# Homo sapiens V-set and immunoglobulin domain-containing protein 10-like (VSIG10L)

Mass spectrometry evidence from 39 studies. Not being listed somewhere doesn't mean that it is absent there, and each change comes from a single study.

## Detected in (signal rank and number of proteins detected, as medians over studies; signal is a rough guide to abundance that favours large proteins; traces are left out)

sweat  no. 400 of 920 (2 studies, 390 to 410)
sputum  no. 640 of 1800 (3 studies, 550 to 1100)
saliva  no. 510 of 900 (3 studies, 390 to 790)
organotypic epidermis  no. 1600 of 6700 (1 study)
esophagus  no. 1100 of 2800 (6 studies, 530 to 3700)
saliva (microbial community with Homo sapiens)  no. 710 of 1100 (1 study)
tear fluid  no. 1200 of 2100 (2 studies, 800 to 1600)
uterine fluid  no. 1300 of 2400 (1 study)
skin organoid epidermis  no. 2300 of 7100 (1 study)
stratum corneum  no. 1700 of 3500 (1 study)
esophageal epithelium  no. 1400 of 2500 (1 study)
HT-29 cells  no. 2900 of 8000 (2 studies, 1800 to 3900)
bronchial epithelial cells  no. 2400 of 5500 (1 study)
bronchial epithelial cells (Homo sapiens with Severe acute respiratory syndrome-related coronavirus)  no. 3100 of 5400 (1 study)
bronchial epithelial cells (Homo sapiens with Severe acute respiratory syndrome coronavirus 2)  no. 3600 of 5400 (1 study)
Huh1 cells  no. 3800 of 5900 (2 studies, 2100 to 5500)
BT-20 cells  no. 4600 of 8100 (1 study)
endothelial colony forming cells  no. 5500 of 8300 (1 study)
head and neck squamous cell carcinoma tumor  no. 6300 of 9200 (1 study)

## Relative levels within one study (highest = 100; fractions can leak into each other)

HT-29 cells 100, induced pluripotent stem cells 16, RKO cells 5
NCI-H1437 cells culture medium 100, NCI-H1975 cells culture medium 13
MDA-MB-231 cells mitochondria 100, MCF-12F cells mitochondria 2, T47D cells mitochondria 1

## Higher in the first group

term vs second trimester gestation — extracellular vesicles isolated from human amniotic fluid — 3.9x (n=6)
DZNep vs vehicle, mock-infected — primary normal human bronchial epithelial cells (NHBE) grown in culture — 2x (n=6)
DZNep vs vehicle, SARS-CoV infected — primary normal human bronchial epithelial cells (NHBE) grown in culture — 2x (n=6)
DZNep vs vehicle, SARS-CoV-2 infected — primary normal human bronchial epithelial cells (NHBE) grown in culture — 2.4x (n=6)
toxic epidermal necrolysis vs healthy skin — pan-cytokeratin-positive keratinocytes laser-microdissected from FFPE skin biopsies of people — quantified only in TEN (n=5)
10 nM R1881 vs ethanol vehicle — human LNCaP cells grown in charcoal-stripped serum medium — quantified only in R1881 (n=3)
500 nM brequinar (7 days) vs DMSO — human PaTu-8902 pancreatic cancer cells — 2.5x (n=3)
6 months after non-surgical periodontal treatment vs before treatment — saliva of adults with stage III grade C periodontitis — 2.1x (n=10)

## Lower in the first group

active eosinophilic esophagitis vs controls without active disease — esophageal biopsies from people — 3.7x (n=15)
Barrett's esophagus vs normal esophagus — esophageal biopsies from humans — 4.1x (n=5)
eosinophilic esophagitis vs healthy control — esophageal epithelial biopsies from adults — 2.7x (n=10)
IFN-γ (48 h) vs no IFN-γ, both with negative control siRNA — human NCI-H1944 lung adenocarcinoma cells — 1.6x (n=3)
IFN-γ (48 h) vs no IFN-γ, both with PTP4A1 siRNA — human NCI-H1944 lung adenocarcinoma cells — 1.6x (n=3)
5 uM brequinar (7 days) vs DMSO — human PaTu-8902 pancreatic cancer cells — 1.3x (n=3)
10 µM TCBPA vs DMSO (4 days) — in vitro differentiated human SGBS adipocytes — 1.6x (n=4)
10 µM TCBPS vs DMSO (4 days) — in vitro differentiated human SGBS adipocytes — 1.5x (n=4)
10 µM TCBPA vs DMSO (8 days) — in vitro differentiated human SGBS adipocytes — 1.6x (n=4)

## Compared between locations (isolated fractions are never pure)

HT-29 cells vs iPSCs — Homo sapiens — 6.1x higher (n=3)